== 60S ribosomal protein L7a (PF3D7_1424400) in Plasmodium falciparum ==

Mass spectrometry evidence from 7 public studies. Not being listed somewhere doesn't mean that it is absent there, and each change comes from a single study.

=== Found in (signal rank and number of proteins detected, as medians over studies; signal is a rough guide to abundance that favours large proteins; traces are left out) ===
* cultured cells  rank 91 of 3500 (3 studies, 79 to 310)
* asexual blood stage (Plasmodium falciparum with Homo sapiens)  rank 130 of 5900 (1 study)
* gametocytes  rank 170 of 4300 (1 study)
* cultured cells (Plasmodium falciparum with Homo sapiens)  rank 310 of 2500 (1 study)
* stage V gametocytes  rank 330 of 2300 (1 study)

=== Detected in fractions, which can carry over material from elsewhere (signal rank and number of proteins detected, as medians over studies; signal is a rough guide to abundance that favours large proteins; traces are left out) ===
* gametocytes, 35-45% sucrose fraction  rank 470 of 1700 (1 study)